# Harmane

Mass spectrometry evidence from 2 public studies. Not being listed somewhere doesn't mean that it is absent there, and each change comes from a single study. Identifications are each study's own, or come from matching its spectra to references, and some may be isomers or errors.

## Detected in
  feces (Homo sapiens); 1 study
  cecum (Mus musculus with Escherichia coli); 1 study
  cecum (Mus musculus); 1 study